# wSSII-D, Starch synthase, chloroplastic/amyloplastic in Triticum aestivum

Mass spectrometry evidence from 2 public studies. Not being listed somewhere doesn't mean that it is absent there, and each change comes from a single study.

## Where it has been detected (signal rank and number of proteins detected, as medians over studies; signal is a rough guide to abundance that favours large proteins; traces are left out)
starchy endosperm | #15 of 830 (1 study)
sub-aleurone | #16 of 710 (1 study)
aleurone | #33 of 810 (1 study)
sourdough bread (microbial community with Triticum aestivum) | #85 of 1800 (1 study)
yeast bread (Triticum aestivum with Saccharomyces cerevisiae) | #99 of 1400 (1 study)
endosperm transfer cells | #140 of 900 (1 study)
wheat flour | #290 of 1900 (1 study)
sourdough (microbial community with Triticum aestivum) | #360 of 2500 (1 study)